## Probable short-chain dehydrogenase (PA5150), Pseudomonas aeruginosa [Q9HU34]

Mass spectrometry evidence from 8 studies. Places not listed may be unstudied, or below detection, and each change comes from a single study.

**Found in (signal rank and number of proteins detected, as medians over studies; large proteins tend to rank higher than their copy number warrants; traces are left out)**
cultured cells (Pseudomonas aeruginosa with Pseudomonas phage phiKZ); #1100 of 2700 (1 study)
cultured cells; #1800 of 3000 (4 studies, 460 to 2800)
cultured cells (Pseudomonas aeruginosa with Pseudomonas phage WCHPA-P1); #2300 of 3400 (1 study)

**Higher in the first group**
hydrogen peroxide (2 h) vs untreated 2 h control — Pseudomonas aeruginosa clinical isolate LESB58 grown in cation-adjusted Mueller-Hinton broth — 24× (n=4)
carbenicillin (4 h) vs untreated 4 h control — Pseudomonas aeruginosa clinical isolate LESB58 grown in cation-adjusted Mueller-Hinton broth — 4× (n=4)

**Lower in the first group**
oxaborole-resistant mutant 11 vs wild type — Pseudomonas aeruginosa cultured in LB medium to early stationary phase — 1.5× (n=4)